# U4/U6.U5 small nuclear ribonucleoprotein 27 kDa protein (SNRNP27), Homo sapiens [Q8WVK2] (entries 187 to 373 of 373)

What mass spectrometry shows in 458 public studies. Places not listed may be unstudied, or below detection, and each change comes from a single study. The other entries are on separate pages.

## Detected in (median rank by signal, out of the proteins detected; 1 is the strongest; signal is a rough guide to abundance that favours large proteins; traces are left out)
• cancer cell lines — no. 3800 of 6900 (2 studies, 2600 to 5000)
• TEX cells — no. 3700 of 6800 (1 study)
• PSN1 cells — no. 4300 of 8900 (1 study)
• glioma stem cells — no. 4200 of 8500 (2 studies, 3500 to 4900)
• ES-2 cells — no. 3200 of 4800 (1 study)
• iPSC-derived endothelial cells — no. 3800 of 6700 (1 study)
• OV81.2 cells — no. 3900 of 7200 (1 study)
• gingival fibroblasts (Homo sapiens with Human alphaherpesvirus 1) — no. 3300 of 5200 (1 study)
• GAMG cells — no. 3800 of 6600 (1 study)
• MOLT-4 cells — no. 3500 of 5600 (2 studies, 3300 to 3600)
• BT40 cells — no. 3200 of 4600 (1 study)
• GSC456 glioblastoma stem cells — no. 3900 of 7000 (1 study)
• KM12C cells — no. 3800 of 6800 (1 study)
• breast — no. 3600 of 5900 (1 study)
• KURAMOCHI cells — no. 3300 of 5100 (1 study)
• LNCaP cells — no. 3800 of 6400 (4 studies, 2000 to 4300)
• SK-N-SH cells (Homo sapiens with Severe acute respiratory syndrome coronavirus 2) — no. 3200 of 4600 (1 study)
• iPSC-derived neuronal cells — no. 4100 of 7600 (1 study)
• tumor — no. 3700 of 6200 (1 study)
• T47D cells — no. 3600 of 5900 (1 study)
• trophectoderm-like cells — no. 4400 of 8600 (1 study)
• memory T cells — no. 3500 of 5500 (1 study)
• peripheral blood AML blasts — no. 3500 of 5500 (1 study)
• foreskin fibroblasts — no. 3300 of 4800 (1 study)
• coronary artery endothelial cells — no. 3300 of 4800 (1 study)
• VCaP cells — no. 3800 of 6300 (2 studies, 3300 to 4300)
• microglia — no. 4100 of 7200 (1 study)
• OVCAR-8 cells — no. 3800 of 6300 (2 studies, 3600 to 4100)
• pancreatic islets — no. 4000 of 6900 (1 study)
• HCT116 cells — no. 4000 of 6700 (13 studies, middle half 3400 to 4100)
• NCI-H1975 cells — no. 4300 of 7900 (1 study)
• SK-MEL-2 cells — no. 3900 of 6600 (1 study)
• peripheral blood leukemia cells — no. 3600 of 5600 (3 studies, 3400 to 3700)
• cardiac organoids — no. 3900 of 6600 (1 study)
• IMR-90 cells — no. 4200 of 7500 (1 study)
• dermal fibroblasts — no. 3700 of 5900 (5 studies, 2100 to 4400)
• HEL cells — no. 3600 of 5500 (1 study)
• jejunal enterocytes — no. 3800 of 6200 (1 study)
• MCF10A cells — no. 4200 of 7300 (4 studies, 2800 to 4900)
• colon organoids — no. 4300 of 7500 (1 study)
• telencephalic organoids — no. 3800 of 5900 (1 study)
• cholangiocytes — no. 4300 of 7500 (1 study)
• CD34+ hematopoietic stem/progenitor cells — no. 4200 of 7000 (1 study)
• LS180 cells — no. 5200 of 11000 (1 study)
• ARPE-19 cells — no. 4600 of 8300 (1 study)
• HFFF-TERT fibroblasts (Homo sapiens with Human betaherpesvirus 5) — no. 4200 of 7000 (2 studies, 3700 to 4700)
• iPSC-derived microglia — no. 4200 of 6700 (2 studies, 3800 to 4500)
• skin tumor — no. 4100 of 6500 (1 study)
• JeKo-1 cells — no. 3800 of 5500 (1 study)
• pancreatic neuroendocrine neoplasm — no. 4300 of 7000 (1 study)
• pluripotent stem cells — no. 3900 of 5600 (1 study)
• RKO cells — no. 4200 of 6700 (2 studies, 3600 to 4900)
• soleus muscle — no. 3900 of 5800 (1 study)
• umbilical vein endothelial cells — no. 4100 of 6200 (2 studies)
• A375R cells — no. 3900 of 5600 (1 study)
• metastatic pancreatic ductal adenocarcinoma tumor — no. 4400 of 7000 (1 study)
• MDA-MB-468 cells — no. 4900 of 8800 (2 studies, 3900 to 5800)
• SU.86.86 cells — no. 4700 of 7900 (1 study)
• GP2d cells — no. 4200 of 6200 (1 study)
• TT cells — no. 4800 of 8100 (1 study)
• KYSE-270 cells — no. 4800 of 8300 (1 study)
• luminal progenitor cells — no. 4100 of 5800 (1 study)
• exocrine pancreas — no. 4400 of 6700 (1 study)
• cultured breast cell line — no. 4500 of 6900 (1 study)
• ovarian tumor — no. 5100 of 8900 (1 study)
• BJ-5ta cells — no. 4300 of 6400 (1 study)
• prostate cancer organoids — no. 4600 of 7100 (1 study)
• U1 cells (Homo sapiens with Human immunodeficiency virus 1) — no. 4300 of 6400 (1 study)
• NCI-H1568 cells — no. 4600 of 7200 (1 study)
• colorectal cancer organoids — no. 4300 of 6400 (1 study)
• HaCaT cells — no. 5200 of 9000 (2 studies, 4700 to 5600)
• gastric cancer cell lines — no. 4700 of 7500 (1 study)
• renal proximal tubular epithelial cells — no. 4400 of 6400 (1 study)
• lung — no. 5100 of 8800 (3 studies, 3200 to 6000)
• hepatic stellate cells — no. 4400 of 6400 (1 study)
• AsPC-1 cells — no. 4500 of 6700 (1 study)
• SW1463 cells — no. 5100 of 8600 (1 study)
• renal proximal tubular epithelial cells (Homo sapiens with BK polyomavirus) — no. 4400 of 6400 (1 study)
• SW1990 cells — no. 4700 of 7000 (1 study)
• pericytes (Homo sapiens with Severe acute respiratory syndrome coronavirus 2) — no. 4500 of 6500 (1 study)
• A-498 cells — no. 4900 of 7400 (1 study)
• retinal pigment epithelium — no. 4800 of 7100 (1 study)
• mesenchymal stem cells — no. 5000 of 7500 (1 study)
• WM239A cells — no. 4900 of 7200 (1 study)
• head and neck squamous cell carcinoma tumor — no. 5600 of 9200 (1 study)
• THP-1 macrophages (Homo sapiens with Vaccinia virus) — no. 5000 of 7200 (1 study)
• SK-MEL-28 cells — no. 6100 of 11000 (1 study)
• iPSC-derived astrocytes (Homo sapiens with JC polyomavirus) — no. 5200 of 7600 (1 study)
• NCI-H929 cells — no. 5600 of 8500 (1 study)
• KCNR cells — no. 5800 of 8700 (1 study)
• COR-L24 cells — no. 5700 of 8500 (1 study)
• MAST109 cells — no. 5900 of 8700 (1 study)
• 1321N1 cells — no. 6500 of 11000 (1 study)

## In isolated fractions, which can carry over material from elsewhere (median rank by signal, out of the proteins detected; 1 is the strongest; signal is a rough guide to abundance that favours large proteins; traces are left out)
• HEK293F cells, nucleus — no. 580 of 5100 (1 study)
• KE-37 cells, centrosomes — no. 540 of 3000 (1 study)
• T128 cells, cell surface — no. 530 of 2800 (1 study)
• HEK293 cells, nucleoplasm — no. 760 of 4000 (1 study)
• HEK293 cells, chromatin — no. 1000 of 4500 (1 study)
• BEAS-2B cells, nucleus — no. 940 of 3600 (1 study)
• engineered vascular tissue, ECM-enriched extract (guanidine) — no. 1700 of 7800 (1 study)
• IMR-90 cells, soluble fraction — no. 1800 of 7100 (1 study)

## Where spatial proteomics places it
• nucleus — U2OS cells, NCI-H1568 cells, NCI-H2009 cells, NCI-H727 cells, HEK293 cells, SGBS preadipocytes, CFBE41o- cells
• high-density nucleosol, including ribosome — HCC827 cells, MCF7 cells, U251 cells

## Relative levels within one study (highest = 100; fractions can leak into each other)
• HCC1937 cells 100, MDA-MB-453 cells 45, SUM185PE cells 45, MDA-MB-468 cells 36, down to BT-549 cells 18
• A375 cells 100, G-361 cells 79, SH-4 cells 70, SK-MEL-3 cells 57, down to RPMI-7951 cells 42
• induced pluripotent stem cells 100, HUVEC 35, iPSC-derived endothelial cells 29
• Jurkat cells 100, HEK293T cells 72, SK-N-AS cells 71, CAL-33 cells 43
• Jurkat cells 100, K562 cells 84, SK-MEL-147 cells 80, MCF7 cells 80, down to NCI-H1975 cells 41
• HepG2 cells 100, Huh7 cells 93, Hep3B cells 86, SNU-182 cells 86, down to PH5CH-LTm cells 29

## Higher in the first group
• embryoid body differentiation vs undifferentiated stem cells — embryoid bodies differentiated from human HS980 embryonic stem cells vs human HS980 embryonic stem cells — 1.4-fold (n=3)
• TGFB1 (10 ng/mL, 48 h) vs untreated — human HCCLM3 hepatocellular carcinoma cells — quantified only in TGFB1 (n=3)
• 50 µM mitragynine (24 h) vs DMSO vehicle — human HT-29 colorectal adenocarcinoma cells — 1.7-fold (n=5)
• Ngn2-induced neurons (18 days) vs hiPSCs — human hiPSC-derived Ngn2-induced neurons vs human hiPSCs — 2.6-fold (n=2)
• day 1 vs day 0 of neuronal differentiation — H9 human embryonic stem cells differentiating into induced neurons by NGN2 induction — 1.6-fold (n=2)
• day 2 vs day 0 of neuronal differentiation — H9 human embryonic stem cells differentiating into induced neurons by NGN2 induction — 1.5-fold (n=2)
• day 4 vs day 0 of neuronal differentiation — H9 human embryonic stem cells differentiating into induced neurons by NGN2 induction — 2-fold (n=2)
• day 6 vs day 0 of neuronal differentiation — H9 human embryonic stem cells differentiating into induced neurons by NGN2 induction — 2.7-fold (n=2); this study has 3 more such comparisons
• iPSC 201B7 vs parental dermal fibroblasts — human induced pluripotent stem cells 201B7 vs human dermal fibroblasts HDF1388 in culture — 1.7-fold (n=3)
• day 3 of neuronal differentiation vs undifferentiated iPSCs — human KOLF2.1J iPSCs differentiated into neurons in culture — 1.6-fold (n=5)
• day 28 of neuronal differentiation vs undifferentiated iPSCs — human KOLF2.1J iPSCs differentiated into neurons in culture — 1.6-fold (n=5)
• day 1 vs day 0 of doxycycline-induced NGN3 differentiation — human NGN3-inducible iPSC-derived neurons (NGN3m line) differentiated in culture — 1.6-fold (n=3)
• day 3 vs day 0 of doxycycline-induced NGN3 differentiation — human NGN3-inducible iPSC-derived neurons (NGN3m line) differentiated in culture — 2.9-fold (n=3)
• day 5 vs day 0 of doxycycline-induced NGN3 differentiation — human NGN3-inducible iPSC-derived neurons (NGN3m line) differentiated in culture — 1.6-fold (n=3)
• day 7 of differentiation vs day 0 iPSCs — human Ff-I01 iPSCs differentiated into hepatocyte-like cells in 2D culture — 1.6-fold (n=3)
• differentiated vs undifferentiated, wild type — human SH-SY5Y neuroblastoma cells — 1.7-fold (n=3)
• 8 days vs 0 min of differentiation — human pluripotent stem cells differentiating into cerebral organoids — 1.4-fold (n=4)

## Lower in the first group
• 6 Gy irradiation (48 h) vs untreated, in PBRM1 knockout cells — human 1BR3-hTERT immortalized fibroblasts — 1.3-fold (n=2)
• PeS-9 (4 µM, 48 h) vs DMSO vehicle — human 22Rv1 prostate cancer cells — 2.3-fold (n=3)
• osteogenic induction for 14 days vs growth medium (day 0), mock control cells — human ASC/TERT1 adipose-derived mesenchymal stem cells carrying an empty vector — 1.7-fold (n=3)
• EBV infection (4 days) vs uninfected — primary B cells isolated from human peripheral blood and cultured — 1.4-fold (n=3)
• EBV infection (7 days) vs uninfected — primary B cells isolated from human peripheral blood and cultured — 1.5-fold (n=3)
• EBV infection (14 days) vs uninfected — primary B cells isolated from human peripheral blood and cultured — 1.5-fold (n=3)
• EBV infection (28 days) vs uninfected — primary B cells isolated from human peripheral blood and cultured — 1.7-fold (n=3)
• prototypic OROV BeAn infection vs mock — brain organoids derived from human induced pluripotent stem cells — 3.3-fold (n=3)
• novel reassortant OROV infection vs mock — brain organoids derived from human induced pluripotent stem cells — 3.4-fold (n=3)
• cortical organoids (IDMA medium) vs undifferentiated iPSCs — 10-week cortical organoids differentiated from human induced pluripotent stem cells vs human induced pluripotent stem cells (UCLiOO017-A-1 line) — quantified only in iPSC (n=3)
• day 60 vs day 5 of maturation, cTnC D65A mutant — human iPSC-derived cardiomyocytes — 8.2-fold (n=3)
• iPSC-derived endothelial cells (day 21) vs undifferentiated iPSCs — human iPSC-derived endothelial cells vs human induced pluripotent stem cells — 3.2-fold (n=3)
• day 17 of differentiation vs day 0 — human induced pluripotent stem cells differentiated into keratinocytes in culture — 1.5-fold (n=5)
• day 5 vs day 3 of doxycycline-induced NGN3 differentiation — human NGN3-inducible iPSC-derived neurons (NGN3m line) differentiated in culture — 1.8-fold (n=3)
• H1N1 (MOI 5, 5 days) vs mock infection — human iPSC-derived (KOLF2.1J) neurons differentiated for 21 days — 2-fold (n=3)
• HSV-1 (MOI 0.1, 5 days) vs mock infection — human iPSC-derived (KOLF2.1J) neurons differentiated for 21 days — 1.8-fold (n=3)
• HSV-1 (MOI 1, 5 days) vs mock infection — human iPSC-derived (KOLF2.1J) neurons differentiated for 21 days — 1.7-fold (n=3)
• day 21 of differentiation vs day 0 iPSCs — human Ff-I01 iPSCs differentiated into hepatocyte-like cells in 2D culture — 1.4-fold (n=3)
• imatinib-resistant ImR vs parental K562, both drug-free — human K562 chronic myeloid leukemia cells and their imatinib-resistant derivative ImR — 1.3-fold (n=4)
• palbociclib (7 days) vs DMSO, in serum-containing medium — human MDA-MB-231 breast cancer cells — 1.4-fold (n=2)
• palbociclib (7 days) vs DMSO, serum-free medium for the last 24 h — human MDA-MB-231 breast cancer cells — 1.3-fold (n=3)
• wheldone (1 µM, 24 h) vs DMSO — human OV231 ovarian cancer cells — 1.6-fold (n=3)
• 5 uM brequinar (7 days) vs DMSO — human PaTu-8902 pancreatic cancer cells — 2-fold (n=3)
• Semliki Forest virus infection vs mock — human THP-1 cells — 1.7-fold (n=4)

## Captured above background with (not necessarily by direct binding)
• TCL1A antibody pull-down vs IgG isotype control — immunoprecipitates from human chronic lymphocytic leukemia cells vs immunoprecipitates from human B-cell lysates — 3.6-fold (n=3)
• EZH1 pull-down vs IgG control, quiescent cells — anti-EZH1 pull-downs from human fibroblasts vs anti-IgG pull-downs from human fibroblasts — quantified only in Quiescent EZH1 (n=3)
• anti-IGF2BP3 pull-down vs control IgG, DMSO vehicle — anti-IGF2BP3 or control IgG immunoprecipitates from human HCT116 cells — quantified only in IGF2BP3 DMSO (n=3)
• anti-IGF2BP3 pull-down vs control IgG, tunicamycin — anti-IGF2BP3 or control IgG immunoprecipitates from human HCT116 cells — quantified only in IGF2BP3 tunicamycin (n=3)
• AMP-Rlig1 pull-down vs bead control, unstressed cells — pull-downs with recombinant AMP-Rlig1 from lysates of human HEK293 Rlig1-knockout cells vs pull-downs with beads alone from lysates of human HEK293 Rlig1-knockout cells — quantified only in AMP-Rlig1 (n=3)
• K57A-Rlig1 pull-down vs bead control, unstressed cells — pull-downs with recombinant K57A-Rlig1 from lysates of human HEK293 Rlig1-knockout cells vs pull-downs with beads alone from lysates of human HEK293 Rlig1-knockout cells — quantified only in K57A-Rlig1 (n=3)
• AMP-Rlig1 pull-down vs bead control, menadione-treated cells — pull-downs with recombinant AMP-Rlig1 from lysates of human HEK293 Rlig1-knockout cells vs pull-downs with beads alone from lysates of human HEK293 Rlig1-knockout cells — quantified only in AMP-Rlig1 (n=3)
• K57A-Rlig1 pull-down vs bead control, menadione-treated cells — pull-downs with recombinant K57A-Rlig1 from lysates of human HEK293 Rlig1-knockout cells vs pull-downs with beads alone from lysates of human HEK293 Rlig1-knockout cells — quantified only in K57A-Rlig1 (n=3)
• organic solvent extraction followed by Ti4+-IMAC capture vs total cell lysate — human 293T cells — 22-fold (n=3)
• GFP-WDFY2 pull-down vs GFP alone — GFP-Trap pull-downs from human hTERT-RPE1 cells stably expressing GFP-WDFY2 vs GFP-Trap pull-downs from human hTERT-RPE1 cells stably expressing GFP — quantified only in GFP-WDFY2 (n=3)
• probe BG135 pull-down vs control beads — streptavidin bead pull-downs from lysate of human INA-6 myeloma cells — quantified only in probe BG135 (n=3)
• anti-FUS IP vs anti-Flag control IP, wild-type, RNase-treated lysate — immunoprecipitates from human induced pluripotent stem cells — quantified only in WT RNase FUS IP (n=3)

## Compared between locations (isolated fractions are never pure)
• nucleus vs cytosol, resting cells — Homo sapiens CD4+ T cells — 3-fold higher (n=3)
• nucleus vs cytoplasm in mock-infected cells — Homo sapiens cultured cells — quantified only in mock nucleus (n=4)
• nuclear vs cytoplasmic fraction, mock-infected — Homo sapiens foreskin fibroblasts — 14-fold higher (n=3)
• nuclear fraction vs cytoplasmic fraction — Homo sapiens HEK293F cells — 13-fold higher (n=4)
• HUVECs vs iPSCs — Homo sapiens — 2.9-fold lower (n=3)
• neurites vs somata, wild-type ZNF804A — Homo sapiens iPSC-derived cortical neurons — 2.2-fold lower (n=5)
• KURAMOCHI vs CAOV3 cells — Homo sapiens — 1.7-fold lower (n=6)
• nucleus vs whole cell input — human neural stem cells — 1.7-fold higher (n=4)
• nucleus vs cytosol — human neural stem cells — 1.6-fold higher (n=4)

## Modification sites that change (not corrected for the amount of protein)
• S111 phosphorylation (Q8WVK2): 10% serum (10 min) vs untreated — human cardiac myocytes (HCM) in culture — 3-fold lower (n=4)
• S132 phosphorylation (Q8WVK2): erdafitinib-resistant vs parental — human JMSU1 bladder cancer cells — 6.1-fold lower (n=3)
• S16 and/or T19 and/or S20 phosphorylation (Q8WVK2): vvDD-IL2 vaccinia virus infection vs mock — human PANC-1 pancreatic carcinoma cells — 1.6-fold higher (n=4)
• S41 and/or S43 and/or S45 phosphorylation (Q8WVK2): activation for 18 h vs unstimulated — human Jurkat T cells — 2.6-fold lower (n=3)
• S59 phosphorylation (Q8WVK2): CT45 siRNA vs control siRNA, carboplatin — human 59M ovarian cancer cells — quantified only in siCtrl carboplatin (n=4)
• S59 and/or S61 phosphorylation (Q8WVK2): USP7 inhibitor (2 h) vs untreated — human retinal pigment epithelial cells — 1.7-fold lower (n=3)
• S59 and/or S61 phosphorylation (Q8WVK2): USP7 inhibitor (4 h) vs untreated — human retinal pigment epithelial cells — 1.7-fold lower (n=2)
• S59 and/or S61 phosphorylation (Q8WVK2): okadaic acid vs untreated — human retinal pigment epithelial cells — 2.3-fold lower (n=3)
• S61 phosphorylation (Q8WVK2): cisplatin for 24 h vs untreated, V5 control cells — human OVCAR5 ovarian cancer cells — 3.5-fold higher (n=4)
• S61 phosphorylation (Q8WVK2): cisplatin for 24 h vs untreated, V5-CT45 cells — human OVCAR5 ovarian cancer cells — 3.9-fold higher (n=4)
• S61 and/or S63 phosphorylation (Q8WVK2): CT45 siRNA vs control siRNA, carboplatin — human 59M ovarian cancer cells — quantified only in siCtrl carboplatin (n=4)
• S61 and/or S63 phosphorylation (Q8WVK2): activation for 6 h vs unstimulated — human Jurkat T cells — 4-fold higher (n=3)
• S63 phosphorylation (Q8WVK2): cisplatin for 24 h vs untreated, V5 control cells — human OVCAR5 ovarian cancer cells — 3.3-fold higher (n=4)
• S63 phosphorylation (Q8WVK2): cisplatin for 24 h vs untreated, V5-CT45 cells — human OVCAR5 ovarian cancer cells — 3.9-fold higher (n=4)
• S63 phosphorylation (Q8WVK2): MRTX1257 (72 h) vs DMSO — human SW837 colorectal cancer cells — 4.2-fold higher (n=4)
• T60 phosphorylation (Q8WVK2): cisplatin for 24 h vs untreated, V5-CT45 cells — human OVCAR5 ovarian cancer cells — 4.5-fold higher (n=4)